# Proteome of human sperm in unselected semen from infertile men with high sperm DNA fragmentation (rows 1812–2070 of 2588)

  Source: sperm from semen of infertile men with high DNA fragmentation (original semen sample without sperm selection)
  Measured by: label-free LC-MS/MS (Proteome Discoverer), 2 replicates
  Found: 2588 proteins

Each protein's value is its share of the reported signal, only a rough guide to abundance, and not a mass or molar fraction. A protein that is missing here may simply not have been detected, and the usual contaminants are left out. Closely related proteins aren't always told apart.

AZU1 (Azurocidin): 26 ppm; AMDHD2 (N-acetylglucosamine-6-phosphate deacetylase): 26 ppm; PPP3R2 (Calcineurin subunit B type 2): 26 ppm; AK9 (Adenylate kinase 9): 26 ppm; NIPSNAP1 (Protein NipSnap homolog 1): 26 ppm; CHGB (Secretogranin-1): 26 ppm; OS9 (Protein OS-9): 26 ppm; PRSS37 (Probable inactive serine protease 37): 26 ppm; LSM8 (U6 snRNA-associated Sm-like protein LSm8): 26 ppm; CPB1 (Carboxypeptidase B): 25 ppm; MROH7 (Maestro heat-like repeat-containing protein family member 7): 25 ppm; ANTXRL (Anthrax toxin receptor-like): 25 ppm; PYGL (Alpha-1,4 glucan phosphorylase): 25 ppm; GNPDA2 (Glucosamine-6-phosphate deaminase 2): 25 ppm; FAM3B (Protein FAM3B): 25 ppm; GM2A (Ganglioside GM2 activator): 25 ppm; CRYZ (Quinone oxidoreductase): 25 ppm; TIMM9 (Mitochondrial import inner membrane translocase subunit Tim9): 25 ppm, seen in 1 of 2; ARPC3 (Actin-related protein 2/3 complex subunit 3): 25 ppm; DCUN1D1 (DCN1-like protein 1): 25 ppm.
IQCF1 (IQ domain-containing protein F1): 25 ppm; TMEM53 (Transmembrane protein 53): 25 ppm, seen in 1 of 2; ATP6V1G1 (V-type proton ATPase subunit G 1): 25 ppm; PSMA7 (Proteasome subunit alpha type-7): 24 ppm; PUDP (Pseudouridine-5'-phosphatase): 24 ppm; PGRMC1 (Membrane-associated progesterone receptor component 1): 24 ppm; SPATA3 (Spermatogenesis-associated protein 3): 24 ppm; AP1G1 (AP-1 complex subunit gamma-1): 24 ppm; CSDE1 (Cold shock domain-containing protein E1): 24 ppm; TJP3 (Tight junction protein ZO-3): 24 ppm; SHBG (Sex hormone-binding globulin): 24 ppm; NEDD4 (E3 ubiquitin-protein ligase NEDD4): 24 ppm; NDC1 (Nucleoporin NDC1): 24 ppm; FGL1 (Fibrinogen-like protein 1): 24 ppm; MINDY3 (Ubiquitin carboxyl-terminal hydrolase MINDY-3): 24 ppm, seen in 1 of 2; JCHAIN (Immunoglobulin J chain): 24 ppm; NUP43 (Nucleoporin Nup43): 24 ppm; CEP290 (Centrosomal protein of 290 kDa): 24 ppm; SCFD1 (Sec1 family domain-containing protein 1): 24 ppm; RDH11 (Retinol dehydrogenase 11): 24 ppm.
RPL9 (60S ribosomal protein L9): 24 ppm; MDH1B (Putative malate dehydrogenase 1B): 23 ppm; NAE1 (NEDD8-activating enzyme E1 regulatory subunit): 23 ppm; PROCA1 (Protein PROCA1): 23 ppm; COIL (Coilin): 23 ppm; ISCU (Iron-sulfur cluster assembly enzyme ISCU, mitochondrial): 23 ppm; BCAP31 (B-cell receptor-associated protein): 23 ppm; CCDC183 (Coiled-coil domain-containing protein 183): 23 ppm; COLEC12 (Collectin-12): 23 ppm; J3QQQ9 (KOW domain-containing protein): 23 ppm; IGFBP2 (Insulin-like growth factor-binding protein 2): 23 ppm; RPL10L (Ribosomal protein uL16-like): 23 ppm; PABPC1L2A (Polyadenylate-binding protein 1-like 2): 23 ppm; ACTC1 (Actin, alpha cardiac muscle 1): 23 ppm; TIGAR (Fructose-2,6-bisphosphatase TIGAR): 23 ppm; IRAG2 (Inositol 1,4,5-triphosphate receptor-associated 2): 23 ppm; PPM1G (Protein phosphatase 1G): 23 ppm; GLIPR1L2 (GLIPR1-like protein 2): 23 ppm; CDC34 (Ubiquitin-conjugating enzyme E2 R1): 23 ppm, seen in 1 of 2; PABIR3 (PABIR family member 1): 23 ppm.
TNRC6C (Trinucleotide repeat-containing gene 6C protein): 23 ppm, seen in 1 of 2; GALNT6 (Polypeptide N-acetylgalactosaminyltransferase 6): 23 ppm; CMBL (Carboxymethylenebutenolidase homolog): 23 ppm; TRIM25 (E3 ubiquitin/ISG15 ligase TRIM25): 23 ppm; EDDM3A (Epididymal secretory protein E3-alpha): 23 ppm; CHCHD6 (MICOS complex subunit MIC25): 22 ppm; MST1 (Hepatocyte growth factor-like protein): 22 ppm, seen in 1 of 2; ALDH5A1 (Succinate-semialdehyde dehydrogenase, mitochondrial): 22 ppm; CFAP77 (Cilia- and flagella-associated protein 77): 22 ppm; KLK10 (Kallikrein-10): 22 ppm; CSTB (Cystatin-B): 22 ppm; IBA57 (Iron-sulfur cluster assembly factor IBA57, mitochondrial): 22 ppm; UBQLN1 (Ubiquilin-1): 22 ppm; ATP2B2 (Plasma membrane calcium-transporting ATPase 2): 22 ppm; ATP2A3 (Sarcoplasmic/endoplasmic reticulum calcium ATPase 3): 22 ppm; CFAP251 (Cilia- and flagella-associated protein 251): 22 ppm; A0A087WV05 (c-Myc-binding protein): 22 ppm; ZFHX3 (Zinc finger homeobox protein 3): 22 ppm; H2BC18 (Histone H2B type 2-F): 22 ppm, seen in 1 of 2; SLC27A4 (Long-chain fatty acid transport protein 4): 22 ppm.
PHKB (Phosphorylase b kinase regulatory subunit beta): 22 ppm; STK31 (Serine/threonine-protein kinase 31): 22 ppm; RTN4 (Reticulon-4): 22 ppm; AASDHPPT (L-aminoadipate-semialdehyde dehydrogenase-phosphopantetheinyl transferase): 22 ppm; ALDH18A1 (Delta-1-pyrroline-5-carboxylate synthase): 22 ppm; IL6ST (Interleukin-6 receptor subunit beta): 22 ppm; CORO1C (Coronin-1C): 22 ppm; CTSL (Procathepsin L): 22 ppm; PAFAH1B2 (Platelet-activating factor acetylhydrolase IB subunit alpha2): 22 ppm; MARCHF10 (Probable E3 ubiquitin-protein ligase MARCHF10): 21 ppm; CRYM (Ketimine reductase mu-crystallin): 21 ppm; CETN1 (Centrin-1): 21 ppm, seen in 1 of 2; ATXN10 (Ataxin-10): 21 ppm; RPS23 (Small ribosomal subunit protein uS12): 21 ppm; ZG16B (Zymogen granule protein 16 homolog B): 21 ppm; ATP6V1H (V-type proton ATPase subunit H): 21 ppm; SULT2B1 (Sulfotransferase 2B1): 21 ppm; MTX1 (Metaxin-1): 21 ppm; SAR1A (Small COPII coat GTPase SAR1A): 21 ppm; HSCB (Iron-sulfur cluster co-chaperone protein HscB): 21 ppm.
NQO2 (Ribosyldihydronicotinamide dehydrogenase [quinone]): 21 ppm; DNAI4 (Dynein axonemal intermediate chain 4): 21 ppm; SFPQ (Splicing factor, proline- and glutamine-rich): 21 ppm; NT5C2 (Cytosolic purine 5'-nucleotidase): 21 ppm; CACNA2D1 (Voltage-dependent calcium channel subunit alpha-2/delta-1): 21 ppm; VNN1 (Pantetheinase): 21 ppm; BDH1 (D-beta-hydroxybutyrate dehydrogenase, mitochondrial): 21 ppm; AHCYL1 (S-adenosylhomocysteine hydrolase-like protein 1): 20 ppm; CKAP5 (Cytoskeleton-associated protein 5): 20 ppm; PDE4DIP (Myomegalin): 20 ppm; ARHGAP32 (Rho GTPase-activating protein 32): 20 ppm; PTBP1 (Polypyrimidine tract-binding protein 1): 20 ppm; LCMT1 (Leucine carboxyl methyltransferase 1): 20 ppm, seen in 1 of 2; NUBP1 (Cytosolic Fe-S cluster assembly factor NUBP1): 20 ppm; BPIFA3 (BPI fold-containing family A member 3): 20 ppm; RIC8A (Chaperone Ric-8A): 20 ppm; EIF2B5 (Translation initiation factor eIF2B subunit epsilon): 20 ppm; GNAQ (Guanine nucleotide-binding protein G(q) subunit alpha): 20 ppm; TOP2B (DNA topoisomerase 2-beta): 20 ppm; BLVRA (Biliverdin reductase A): 20 ppm.
CNTNAP2 (Contactin-associated protein-like 2): 20 ppm; PATE2 (Prostate and testis expressed protein 2): 20 ppm; SNX13 (Sorting nexin-13): 20 ppm; SSMEM1 (Serine-rich single-pass membrane protein 1): 20 ppm; MAP2K2 (Dual specificity mitogen-activated protein kinase kinase 2): 20 ppm; ADAM2 (Disintegrin and metalloproteinase domain-containing protein 2): 20 ppm, seen in 1 of 2; LIN7A (Protein lin-7 homolog A): 19 ppm; SAMD15 (Sterile alpha motif domain-containing protein 15): 19 ppm; RPL34 (Large ribosomal subunit protein eL34): 19 ppm; TEX26 (Testis-expressed protein 26): 19 ppm; ARL3 (ADP-ribosylation factor-like protein 3): 19 ppm; KRT18 (Keratin, type I cytoskeletal 18): 19 ppm; BUB3 (Mitotic checkpoint protein BUB3): 19 ppm; GSTK1 (Glutathione S-transferase kappa): 19 ppm; CACNA2D2 (Voltage-dependent calcium channel subunit alpha-2/delta-2): 19 ppm; RER1 (Protein RER1): 19 ppm; ATP1A3 (Sodium/potassium-transporting ATPase subunit alpha-3): 19 ppm; AP1M2 (AP-1 complex subunit mu-2): 19 ppm; PNP (Purine nucleoside phosphorylase): 19 ppm; ZNHIT2 (Zinc finger HIT domain-containing protein 2): 19 ppm.
SNU13 (Ribonucloprotein): 19 ppm, seen in 1 of 2; SPEM2 (Uncharacterized protein SPEM2): 19 ppm; DHDH (Trans-1,2-dihydrobenzene-1,2-diol dehydrogenase): 19 ppm; PDCD4 (Programmed cell death protein 4): 18 ppm; ERGIC1 (Endoplasmic reticulum-Golgi intermediate compartment protein 1): 18 ppm; TEX35 (Testis-expressed protein 35): 18 ppm; UMOD (Uromodulin): 18 ppm; SPATA32 (Spermatogenesis-associated protein 32): 18 ppm; SEC13 (Protein SEC13 homolog): 18 ppm; CAB39L (Calcium-binding protein 39-like): 18 ppm; AP3B1 (AP-3 complex subunit beta-1): 18 ppm; H3BNC9 (40S ribosomal protein S17): 18 ppm, seen in 1 of 2; ALAD (Delta-aminolevulinic acid dehydratase): 18 ppm; SAAL1 (Protein SAAL1): 18 ppm; ENO2 (Gamma-enolase): 18 ppm; GLIPR1L1 (GLIPR1-like protein 1): 18 ppm; MTX2 (Metaxin-2): 18 ppm, seen in 1 of 2; C11orf54 (Ester hydrolase C11orf54): 18 ppm; TRIO (Triple functional domain protein): 18 ppm; LYZL2 (Lysozyme-like protein 2): 18 ppm.
LGMN (Legumain): 18 ppm; NIPSNAP2 (Protein NipSnap homolog 2): 18 ppm, seen in 1 of 2; RPS28 (Small ribosomal subunit protein eS28): 18 ppm; ARPC5 (Actin-related protein 2/3 complex subunit 5): 18 ppm; LSR (Lipolysis-stimulated lipoprotein receptor): 18 ppm; SPACA7 (Sperm acrosome-associated protein 7): 17 ppm; VPS28 (Vacuolar protein sorting-associated protein 28 homolog): 17 ppm, seen in 1 of 2; TAOK1 (Serine/threonine-protein kinase TAO1): 17 ppm, seen in 1 of 2; SPMAP1 (Sperm microtubule associated protein 1): 17 ppm; UXS1 (UDP-glucuronic acid decarboxylase 1): 17 ppm; MPC1L (Mitochondrial pyruvate carrier 1-like protein): 17 ppm; TSPAN8 (Tetraspanin-8): 17 ppm; CFAP91 (Cilia- and flagella-associated protein 91): 17 ppm; NIPSNAP3A (Protein NipSnap homolog 3A): 17 ppm; FUT5 (4-galactosyl-N-acetylglucosaminide 3-alpha-L-fucosyltransferase FUT5): 17 ppm; ICA1 (Islet cell autoantigen 1): 17 ppm; HMOX2 (Heme oxygenase (biliverdin-producing)): 17 ppm; HM13 (Signal peptide peptidase): 17 ppm, seen in 1 of 2; ALDH4A1 (Delta-1-pyrroline-5-carboxylate dehydrogenase, mitochondrial): 17 ppm; GMPPA (Mannose-1-phosphate guanylyltransferase regulatory subunit alpha): 17 ppm.
CA1 (Carbonic anhydrase): 17 ppm, seen in 1 of 2; COMT (Catechol O-methyltransferase): 17 ppm; SBDS (Ribosome maturation protein SBDS): 17 ppm; BRI3 (Membrane protein BRI3): 17 ppm, seen in 1 of 2; ANKHD1 (Ankyrin repeat and KH domain-containing protein 1): 17 ppm, seen in 1 of 2; NANS (N-acetylneuraminate-9-phosphate synthase): 17 ppm; TMCO2 (Transmembrane and coiled-coil domain-containing protein 2): 17 ppm; GPD2 (Glycerol-3-phosphate dehydrogenase, mitochondrial): 17 ppm; TTC21A (Tetratricopeptide repeat protein 21A): 17 ppm; TREX2 (Three prime repair exonuclease 2): 16 ppm; GNL1 (Guanine nucleotide-binding protein-like 1): 16 ppm; FBXW9 (F-box/WD repeat-containing protein 9): 16 ppm; LARP1 (La ribonucleoprotein domain family, member 1, isoform CRA_a): 16 ppm; LRRC47 (Leucine-rich repeat-containing protein 47): 16 ppm; VPS29 (Vacuolar protein sorting-associated protein 29): 16 ppm; UBE4A (Ubiquitin conjugation factor E4 A): 16 ppm; RAB4A (Ras-related protein Rab-4A): 16 ppm; ADCK5 (Uncharacterized aarF domain-containing protein kinase 5): 16 ppm; SCARB2 (Lysosome membrane protein 2): 16 ppm; GP1BA (Platelet glycoprotein Ib alpha chain): 16 ppm.
DCC (Netrin receptor DCC): 16 ppm; BGN (Biglycan): 16 ppm; TMEFF2 (Tomoregulin-2): 16 ppm; SPRYD7 (SPRY domain-containing protein 7): 16 ppm; TUT1 (Speckle targeted PIP5K1A-regulated poly(A) polymerase): 16 ppm; HNRNPA3 (Heterogeneous nuclear ribonucleoprotein A3): 16 ppm; MAPK9 (Stress-activated protein kinase JNK): 16 ppm; SUN3 (SUN domain-containing protein 3): 16 ppm; KTN1 (Kinectin): 16 ppm; ACTR2 (Actin-related protein 2): 16 ppm; DDX6 (Probable ATP-dependent RNA helicase DDX6): 16 ppm; SNRPD3 (Small nuclear ribonucleoprotein Sm D3): 16 ppm; LPCAT2 (Lysophosphatidylcholine acyltransferase 2): 16 ppm; TTC16 (Tetratricopeptide repeat protein 16): 16 ppm; TSPAN16 (Tetraspanin-16): 16 ppm; FBXO6 (F-box only protein 6): 16 ppm; PCYOX1 (Prenylcysteine oxidase 1): 16 ppm; XRCC6 (X-ray repair cross-complementing protein 6): 15 ppm; CRK (Adapter molecule crk): 15 ppm; TEX264 (Testis-expressed protein 264): 15 ppm.
CFAP53 (Cilia- and flagella-associated protein 53): 15 ppm; COPS3 (COP9 signalosome complex subunit 3): 15 ppm; ARHGEF10L (Rho guanine nucleotide exchange factor 10-like protein): 15 ppm; EIF2S1 (Eukaryotic translation initiation factor 2 subunit 1): 15 ppm; ASMTL (Probable bifunctional dTTP/UTP pyrophosphatase/methyltransferase protein): 15 ppm; SPINT2 (Kunitz-type protease inhibitor 2): 15 ppm, seen in 1 of 2; FBP1 (Fructose-1,6-bisphosphatase 1): 15 ppm; PRSS58 (Serine protease 58): 15 ppm; IDH2 (Isocitrate dehydrogenase [NADP], mitochondrial): 15 ppm; RABGAP1 (Rab GTPase-activating protein 1): 15 ppm, seen in 1 of 2; FBXO7 (F-box only protein 7): 15 ppm; C10orf62 (Uncharacterized protein C10orf62): 15 ppm; GNE (Bifunctional UDP-N-acetylglucosamine 2-epimerase/N-acetylmannosamine kinase): 15 ppm; SMOC2 (SPARC-related modular calcium-binding protein 2): 15 ppm; FKBP8 (Peptidyl-prolyl cis-trans isomerase FKBP8): 15 ppm; BSPH1 (Binder of sperm protein homolog 1): 15 ppm, seen in 1 of 2; TCTE1 (Dynein regulatory complex subunit 5): 15 ppm; TEX46 (Testis-expressed protein 46): 15 ppm; PCSK1N (ProSAAS): 15 ppm; ANXA7 (Annexin A7): 15 ppm.
ZNRD2 (Protein ZNRD2): 15 ppm; PI15 (Peptidase inhibitor 15): 15 ppm; PLSCR2 (Phospholipid scramblase 2): 15 ppm; SPAM1 (Hyaluronidase PH-20): 14 ppm; DYNC1LI1 (Cytoplasmic dynein 1 light intermediate chain 1): 14 ppm; ARPC2 (Actin-related protein 2/3 complex subunit 2): 14 ppm; PTBP2 (Polypyrimidine tract-binding protein 2): 14 ppm, seen in 1 of 2; RPL28 (60S ribosomal protein L28): 14 ppm, seen in 1 of 2; TRIM35 (E3 ubiquitin-protein ligase TRIM35): 14 ppm; CES5A (Carboxylesterase 5A): 14 ppm, seen in 1 of 2; UROD (Uroporphyrinogen decarboxylase): 14 ppm; TPM4 (Tropomyosin alpha-4 chain): 14 ppm; SPANXA1 (Sperm protein associated with the nucleus on the X chromosome A): 14 ppm; GNMT (Glycine N-methyltransferase): 14 ppm; ANXA9 (Annexin A9): 14 ppm; REEP5 (Receptor expression-enhancing protein 5): 14 ppm; COL6A2 (Collagen alpha-2(VI) chain): 14 ppm; RAB5B (Ras-related protein Rab-5B): 14 ppm; RNASE3 (Eosinophil cationic protein): 14 ppm, seen in 1 of 2.